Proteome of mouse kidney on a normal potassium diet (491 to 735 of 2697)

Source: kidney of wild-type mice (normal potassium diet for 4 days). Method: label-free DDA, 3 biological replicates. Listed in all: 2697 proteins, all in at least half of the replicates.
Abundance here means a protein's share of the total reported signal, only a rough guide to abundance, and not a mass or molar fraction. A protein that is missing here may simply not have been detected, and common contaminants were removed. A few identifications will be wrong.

| rank | gene | protein | amount (%) |
| --- | --- | --- | --- |
| 491 | Rpl18 | Large ribosomal subunit protein eL18 | 0.031 |
| 492 | Coasy | Bifunctional coenzyme A synthase | 0.03 |
| 493 | Ech1 | Delta(3,5)-Delta(2,4)-dienoyl-CoA isomerase, mitochondrial | 0.03 |
| 494 | Stip1 | Stress-induced-phosphoprotein 1 | 0.03 |
| 495 | Dglucy | D-glutamate cyclase, mitochondrial | 0.03 |
| 496 | Dab2 | Disabled homolog 2 | 0.03 |
| 497 | Crat | Carnitine O-acetyltransferase | 0.03 |
| 498 | Ppp2r1a | Serine/threonine-protein phosphatase 2A 65 kDa regulatory subunit A alpha isoform | 0.03 |
| 499 | Gpd2 | Glycerol-3-phosphate dehydrogenase, mitochondrial | 0.03 |
| 500 | Ran | GTP-binding nuclear protein Ran | 0.03 |
| 501 | Nit1 | Deaminated glutathione amidase | 0.03 |
| 502 | Galm | Galactose mutarotase | 0.03 |
| 503 | Eci3 | Enoyl-CoA delta isomerase 3, peroxisomal | 0.029 |
| 504 | Pabpc1 | Polyadenylate-binding protein 1 | 0.029 |
| 505 | Cdc42 | Cell division control protein 42 homolog | 0.029 |
| 506 | Itgb1 | Integrin beta-1 | 0.029 |
| 507 | Rtn4ip1 | NAD(P)H oxidoreductase RTN4IP1, mitochondrial | 0.029 |
| 508 | Fahd1 | Oxaloacetate tautomerase FAHD1, mitochondrial | 0.029 |
| 509 | Gstk1 | Glutathione S-transferase kappa 1 | 0.029 |
| 510 | Rnh1 | Ribonuclease inhibitor | 0.029 |
| 511 | Ndufa2 | NADH dehydrogenase [ubiquinone] 1 alpha subcomplex subunit 2 | 0.029 |
| 512 | Gpx4 | Phospholipid hydroperoxide glutathione peroxidase GPX4 | 0.029 |
| 513 | Cmpk1 | UMP-CMP kinase | 0.029 |
| 514 | Tpm3 | Tropomyosin alpha-3 chain | 0.029 |
| 515 | Haao | 3-hydroxyanthranilate 3,4-dioxygenase | 0.029 |
| 516 | Ywhab | 14-3-3 protein beta/alpha | 0.029 |
| 517 | Ndufs8 | NADH dehydrogenase [ubiquinone] iron-sulfur protein 8, mitochondrial | 0.029 |
| 518 | Macroh2a1 | Core histone macro-H2A.1 | 0.029 |
| 519 | Acly | ATP-citrate synthase | 0.028 |
| 520 | Samm50 | Sorting and assembly machinery component 50 homolog | 0.028 |
| 521 | Pcbp1 | Poly(rC)-binding protein 1 | 0.028 |
| 522 | Iars2 | Isoleucine--tRNA ligase, mitochondrial | 0.028 |
| 523 | Rpl15 | Large ribosomal subunit protein eL15 | 0.028 |
| 524 | Rpl10a | Large ribosomal subunit protein uL1 | 0.028 |
| 525 | Rab14 | Ras-related protein Rab-14 | 0.028 |
| 526 | Fabp4 | Fatty acid-binding protein, adipocyte | 0.028 |
| 527 | Mettl26 | Methyltransferase-like 26 | 0.028 |
| 528 | Dcxr | L-xylulose reductase | 0.028 |
| 529 | Sult1c2 | Sulfotransferase 1C2 | 0.027 |
| 530 | Cap1 | Adenylyl cyclase-associated protein 1 | 0.027 |
| 531 | Pgam2 | Phosphoglycerate mutase 2 | 0.027 |
| 532 | Rpl12 | Large ribosomal subunit protein uL11 | 0.027 |
| 533 | Rap1b | Ras-related protein Rap-1b | 0.027 |
| 534 | Gstz1 | Maleylacetoacetate isomerase | 0.027 |
| 535 | Ncl | Nucleolin | 0.027 |
| 536 | Atp5if1 | ATPase inhibitor, mitochondrial | 0.027 |
| 537 | Rac1/Rac3/Rac2 | Ras-related C3 botulinum toxin substrate 1 | 0.027 |
| 538 | Rab7a | Ras-related protein Rab-7a | 0.027 |
| 539 | Nme1 | Nucleoside diphosphate kinase A | 0.027 |
| 540 | Paics | Bifunctional phosphoribosylaminoimidazole carboxylase/phosphoribosylaminoimidazole succinocarboxamide synthetase | 0.027 |
| 541 | Ndufs4 | NADH dehydrogenase [ubiquinone] iron-sulfur protein 4, mitochondrial | 0.026 |
| 542 | Atox1 | Copper transport protein ATOX1 | 0.026 |
| 543 | Nampt | Nicotinamide phosphoribosyltransferase | 0.026 |
| 544 | Lgmn | Legumain | 0.026 |
| 545 | Uqcrh | Cytochrome b-c1 complex subunit 6, mitochondrial | 0.026 |
| 546 | Cltrn | Collectrin | 0.026 |
| 547 | Agps | Alkyldihydroxyacetonephosphate synthase, peroxisomal | 0.026 |
| 548 | Gm2a | Ganglioside GM2 activator | 0.026 |
| 549 | Ndufb5 | NADH dehydrogenase [ubiquinone] 1 beta subcomplex subunit 5, mitochondrial | 0.026 |
| 550 | Ddx5 | Probable ATP-dependent RNA helicase DDX5 | 0.026 |
| 551 | Fgb | Fibrinogen beta chain | 0.026 |
| 552 | Cct8 | T-complex protein 1 subunit theta | 0.026 |
| 553 | Ctsa | Lysosomal protective protein | 0.026 |
| 554 | Rps19 | Small ribosomal subunit protein eS19 | 0.026 |
| 555 | Ahcyl2 | Putative adenosylhomocysteinase 3 | 0.026 |
| 556 | Dmgdh | Dimethylglycine dehydrogenase, mitochondrial | 0.026 |
| 557 | Cct3 | T-complex protein 1 subunit gamma | 0.025 |
| 558 | Fgg | Fibrinogen gamma chain | 0.025 |
| 559 | Acad8 | Isobutyryl-CoA dehydrogenase, mitochondrial | 0.025 |
| 560 | Cryab | Alpha-crystallin B chain | 0.025 |
| 561 | Nipsnap2 | Protein NipSnap homolog 2 | 0.025 |
| 562 | Rab5c | Ras-related protein Rab-5C | 0.025 |
| 563 | Mpc1 | Mitochondrial pyruvate carrier 1 | 0.025 |
| 564 | Clic4 | Chloride intracellular channel protein 4 | 0.025 |
| 565 | Scrn2 | Secernin-2 | 0.025 |
| 566 | Ndufa6 | NADH dehydrogenase [ubiquinone] 1 alpha subcomplex subunit 6 | 0.025 |
| 567 | Rpl8 | Large ribosomal subunit protein uL2 | 0.025 |
| 568 | Rps15a | Small ribosomal subunit protein uS8 | 0.025 |
| 569 | Acsm5 | Acyl-coenzyme A synthetase ACSM5, mitochondrial | 0.025 |
| 570 | Npm1 | Nucleophosmin | 0.025 |
| 571 | Glo1 | Lactoylglutathione lyase | 0.025 |
| 572 | Gclc | Glutamate--cysteine ligase catalytic subunit | 0.025 |
| 573 | Lta4h | Leukotriene A-4 hydrolase | 0.025 |
| 574 | Cyp2j5 | Cytochrome P450 2J5 | 0.024 |
| 575 | Hnrnpl | Heterogeneous nuclear ribonucleoprotein L | 0.024 |
| 576 | Kyat3 | Kynurenine--oxoglutarate transaminase 3 | 0.024 |
| 577 | Ywhaq | 14-3-3 protein theta | 0.024 |
| 578 | Gstm5 | Glutathione S-transferase Mu 5 | 0.024 |
| 579 | Gnpda1 | Glucosamine-6-phosphate deaminase 1 | 0.024 |
| 580 | Ank3 | Ankyrin-3 | 0.024 |
| 581 | Hnrnpd | Heterogeneous nuclear ribonucleoprotein D0 | 0.024 |
| 582 | Ptbp1 | Polypyrimidine tract-binding protein 1 | 0.024 |
| 583 | Auh | Methylglutaconyl-CoA hydratase, mitochondrial | 0.024 |
| 584 | Hsd11b2 | 11-beta-hydroxysteroid dehydrogenase type 2 | 0.024 |
| 585 | Vps35 | Vacuolar protein sorting-associated protein 35 | 0.023 |
| 586 | Psmb4 | Proteasome subunit beta type-4 | 0.023 |
| 587 | Tubb5 | Tubulin beta-5 chain | 0.023 |
| 588 | Atp6v1d | V-type proton ATPase subunit D | 0.023 |
| 589 | Bsg | Basigin | 0.023 |
| 590 | Arf5 | ADP-ribosylation factor 5 | 0.023 |
| 591 | Fhl1 | Four and a half LIM domains protein 1 | 0.023 |
| 592 | Tpmt | Thiopurine S-methyltransferase | 0.023 |
| 593 | Lyplal1 | Lysophospholipase-like protein 1 | 0.023 |
| 594 | Cct5 | T-complex protein 1 subunit epsilon | 0.023 |
| 595 | Tgm2 | Protein-glutamine gamma-glutamyltransferase 2 | 0.023 |
| 596 | Ugdh | UDP-glucose 6-dehydrogenase | 0.023 |
| 597 | Actr2 | Actin-related protein 2 | 0.023 |
| 598 | Serpina1d | Alpha-1-antitrypsin 1-4 | 0.023 |
| 599 | Cct6a | T-complex protein 1 subunit zeta | 0.023 |
| 600 | Ndufa11 | NADH dehydrogenase [ubiquinone] 1 alpha subcomplex subunit 11 | 0.023 |
| 601 | Cbr1 | Carbonyl reductase [NADPH] 1 | 0.022 |
| 602 | Anxa4 | Annexin A4 | 0.022 |
| 603 | Tpt1 | Translationally-controlled tumor protein | 0.022 |
| 604 | Ctsd | Cathepsin D | 0.022 |
| 605 | Gstt3 | Glutathione S-transferase theta-3 | 0.022 |
| 606 | Pdia4 | Protein disulfide-isomerase A4 | 0.022 |
| 607 | Sfpq | Splicing factor, proline- and glutamine-rich | 0.022 |
| 608 | Rpn2 | Dolichyl-diphosphooligosaccharide--protein glycosyltransferase subunit 2 | 0.022 |
| 609 | Krt18 | Keratin, type I cytoskeletal 18 | 0.022 |
| 610 | Iah1 | Isoamyl acetate-hydrolyzing esterase 1 homolog | 0.022 |
| 611 | Lgals1 | Galectin-1 | 0.022 |
| 612 | Ndufs7 | NADH dehydrogenase [ubiquinone] iron-sulfur protein 7, mitochondrial | 0.022 |
| 613 | Slc22a6 | Solute carrier family 22 member 6 | 0.022 |
| 614 | Fga | Fibrinogen alpha chain | 0.022 |
| 615 | Grn | Progranulin | 0.022 |
| 616 | Cct2 | T-complex protein 1 subunit beta | 0.022 |
| 617 | Snd1 | Staphylococcal nuclease domain-containing protein 1 | 0.022 |
| 618 | Anxa7 | Annexin A7 | 0.022 |
| 619 | Ppp1ca | Serine/threonine-protein phosphatase PP1-alpha catalytic subunit | 0.022 |
| 620 | Atp6v1c1 | V-type proton ATPase subunit C 1 | 0.022 |
| 621 | Txnrd1 | Thioredoxin reductase 1, cytoplasmic | 0.021 |
| 622 | Cstb | Cystatin-B | 0.021 |
| 623 | Rab6a/Rab6b | Ras-related protein Rab-6A | 0.021 |
| 624 | Nceh1 | Neutral cholesterol ester hydrolase 1 | 0.021 |
| 625 | Ehd4 | EH domain-containing protein 4 | 0.021 |
| 626 | Plpbp | Pyridoxal phosphate homeostasis protein | 0.021 |
| 627 | Cct4 | T-complex protein 1 subunit delta | 0.021 |
| 628 | Fxyd2 | Sodium/potassium-transporting ATPase subunit gamma | 0.021 |
| 629 | Hnrnpf | Heterogeneous nuclear ribonucleoprotein F | 0.021 |
| 630 | Ndufa7 | NADH dehydrogenase [ubiquinone] 1 alpha subcomplex subunit 7 | 0.021 |
| 631 | Rpl24 | Large ribosomal subunit protein eL24 | 0.021 |
| 632 | Ccs | Copper chaperone for superoxide dismutase | 0.021 |
| 633 | Dars1 | Aspartate--tRNA ligase, cytoplasmic | 0.021 |
| 634 | Gclm | Glutamate--cysteine ligase regulatory subunit | 0.021 |
| 635 | Pepd | Xaa-Pro dipeptidase | 0.021 |
| 636 | Hnrnpm | Heterogeneous nuclear ribonucleoprotein M | 0.021 |
| 637 | Rps25 | Small ribosomal subunit protein eS25 | 0.021 |
| 638 | Xpnpep1 | Xaa-Pro aminopeptidase 1 | 0.02 |
| 639 | Ddost | Dolichyl-diphosphooligosaccharide--protein glycosyltransferase 48 kDa subunit | 0.02 |
| 640 | Ndufb6 | NADH dehydrogenase [ubiquinone] 1 beta subcomplex subunit 6 | 0.02 |
| 641 | Aacs | Acetoacetyl-CoA synthetase | 0.02 |
| 642 | Hspa1a/Hspa1b | Heat shock 70 kDa protein 1A | 0.02 |
| 643 | Cpox | Oxygen-dependent coproporphyrinogen-III oxidase, mitochondrial | 0.02 |
| 644 | Rps20 | Small ribosomal subunit protein uS10 | 0.02 |
| 645 | Rps7 | Small ribosomal subunit protein eS7 | 0.02 |
| 646 | Eef1d | Elongation factor 1-delta | 0.02 |
| 647 | Tubb2b | Tubulin beta-2B chain | 0.02 |
| 648 | Ahsg | Alpha-2-HS-glycoprotein | 0.02 |
| 649 | Tns1 | Tensin-1 | 0.02 |
| 650 | Nfs1 | Cysteine desulfurase | 0.02 |
| 651 | Dhrs1 | Dehydrogenase/reductase SDR family member 1 | 0.02 |
| 652 | Acss2 | Acetyl-coenzyme A synthetase, cytoplasmic | 0.02 |
| 653 | Entpd5 | Ectonucleoside triphosphate diphosphohydrolase 5 | 0.02 |
| 654 | Lmnb1 | Lamin-B1 | 0.019 |
| 655 | Acaa1a | 3-ketoacyl-CoA thiolase A, peroxisomal | 0.019 |
| 656 | Ddx3x/D1Pas1 | ATP-dependent RNA helicase DDX3X | 0.019 |
| 657 | Gls | Glutaminase kidney isoform, mitochondrial | 0.019 |
| 658 | Pacsin2 | Protein kinase C and casein kinase substrate in neurons protein 2 | 0.019 |
| 659 | Npl | N-acetylneuraminate lyase | 0.019 |
| 660 | Ilk | Scaffold protein ILK | 0.019 |
| 661 | Ndufc2 | NADH dehydrogenase [ubiquinone] 1 subunit C2 | 0.019 |
| 662 | Dpysl2 | Dihydropyrimidinase-related protein 2 | 0.019 |
| 663 | Uap1l1 | UDP-N-acetylhexosamine pyrophosphorylase-like protein 1 | 0.019 |
| 664 | Pdxk | Pyridoxal kinase | 0.019 |
| 665 | Igkc | Immunoglobulin kappa constant | 0.019 |
| 666 | Mpst | 3-mercaptopyruvate sulfurtransferase | 0.019 |
| 667 | Tcp1 | T-complex protein 1 subunit alpha | 0.019 |
| 668 | Fasn | Fatty acid synthase | 0.019 |
| 669 | Anxa11 | Annexin A11 | 0.019 |
| 670 | Dhx9 | ATP-dependent RNA helicase A | 0.019 |
| 671 | Rpl30 | Large ribosomal subunit protein eL30 | 0.019 |
| 672 | Atp6v1b1 | V-type proton ATPase subunit B, kidney isoform | 0.019 |
| 673 | Tpp1 | Tripeptidyl-peptidase 1 | 0.019 |
| 674 | Mlec | Malectin | 0.019 |
| 675 | Lactb | Serine beta-lactamase-like protein LACTB, mitochondrial | 0.019 |
| 676 | Epb41l3 | Band 4.1-like protein 3 | 0.018 |
| 677 | Nat8 | N-acetyltransferase 8 | 0.018 |
| 678 | Ndufb11 | NADH dehydrogenase [ubiquinone] 1 beta subcomplex subunit 11, mitochondrial | 0.018 |
| 679 | Ybx1 | Y-box-binding protein 1 | 0.018 |
| 680 | Cand1 | Cullin-associated NEDD8-dissociated protein 1 | 0.018 |
| 681 | Ctsh | Pro-cathepsin H | 0.018 |
| 682 | St13 | Hsc70-interacting protein | 0.018 |
| 683 | Eprs1 | Bifunctional glutamate/proline--tRNA ligase | 0.018 |
| 684 | Cct7 | T-complex protein 1 subunit eta | 0.018 |
| 685 | Ddx39b/Ddx39a | Spliceosome RNA helicase Ddx39b | 0.018 |
| 686 | Scin | Scinderin | 0.018 |
| 687 | Dynll2 | Dynein light chain 2, cytoplasmic | 0.018 |
| 688 | Rps17 | Small ribosomal subunit protein eS17 | 0.018 |
| 689 | Crip2 | Cysteine-rich protein 2 | 0.018 |
| 690 | Snx6 | Sorting nexin-6 | 0.018 |
| 691 | Slc25a15 | Mitochondrial ornithine transporter 1 | 0.018 |
| 692 | Actn1 | Alpha-actinin-1 | 0.018 |
| 693 | Umod | Uromodulin | 0.018 |
| 694 | Dpp4 | Dipeptidyl peptidase 4 | 0.018 |
| 695 | Nccrp1 | F-box only protein 50 | 0.018 |
| 696 | Pdia6 | Protein disulfide-isomerase A6 | 0.017 |
| 697 | Rpl35 | Large ribosomal subunit protein uL29 | 0.017 |
| 698 | Dhtkd1 | 2-oxoadipate dehydrogenase complex component E1 | 0.017 |
| 699 | Myl9 | Myosin regulatory light polypeptide 9 | 0.017 |
| 700 | Psma7 | Proteasome subunit alpha type-7 | 0.017 |
| 701 | Hmgb2 | High mobility group protein B2 | 0.017 |
| 702 | Rps12 | Small ribosomal subunit protein eS12 | 0.017 |
| 703 | Rpl19 | Large ribosomal subunit protein eL19 | 0.017 |
| 704 | Gas2 | Growth arrest-specific protein 2 | 0.017 |
| 705 | Rtcb | RNA-splicing ligase RtcB homolog | 0.017 |
| 706 | Serpinc1 | Antithrombin-III | 0.017 |
| 707 | Mecr | Enoyl-[acyl-carrier-protein] reductase, mitochondrial | 0.017 |
| 708 | Naxd | ATP-dependent (S)-NAD(P)H-hydrate dehydratase | 0.017 |
| 709 | Rpl27a | Large ribosomal subunit protein uL15 | 0.017 |
| 710 | Fermt2 | Fermitin family homolog 2 | 0.017 |
| 711 | Rpl11 | Large ribosomal subunit protein uL5 | 0.017 |
| 712 | Acot12 | Acetyl-coenzyme A thioesterase | 0.017 |
| 713 | Slc34a1 | Sodium-dependent phosphate transport protein 2A | 0.017 |
| 714 | Pdcd6ip | Programmed cell death 6-interacting protein | 0.017 |
| 715 | Rpl23a | Large ribosomal subunit protein uL23 | 0.017 |
| 716 | Hdlbp | Vigilin | 0.016 |
| 717 | Gpx3 | Glutathione peroxidase 3 | 0.016 |
| 718 | Cbs | Cystathionine beta-synthase | 0.016 |
| 719 | Psma6 | Proteasome subunit alpha type-6 | 0.016 |
| 720 | Slc22a8 | Organic anion transporter 3 | 0.016 |
| 721 | Copb2 | Coatomer subunit beta' | 0.016 |
| 722 | Hnrnpc | Heterogeneous nuclear ribonucleoproteins C1/C2 | 0.016 |
| 723 | Rpl32 | Large ribosomal subunit protein eL32 | 0.016 |
| 724 | Ctnnb1 | Catenin beta-1 | 0.016 |
| 725 | Fech | Ferrochelatase, mitochondrial | 0.016 |
| 726 | Csrp1 | Cysteine and glycine-rich protein 1 | 0.016 |
| 727 | Rab2a | Ras-related protein Rab-2A | 0.016 |
| 728 | Septin7 | Septin-7 | 0.016 |
| 729 | Ranbp2 | E3 SUMO-protein ligase RanBP2 | 0.016 |
| 730 | Ndufb7 | NADH dehydrogenase [ubiquinone] 1 beta subcomplex subunit 7 | 0.016 |
| 731 | Rbbp9 | Serine hydrolase RBBP9 | 0.016 |
| 732 | Ap2m1 | AP-2 complex subunit mu | 0.016 |
| 733 | Ugp2 | UTP--glucose-1-phosphate uridylyltransferase | 0.016 |
| 734 | S100g | Protein S100-G | 0.016 |
| 735 | Naxe | NAD(P)H-hydrate epimerase | 0.016 |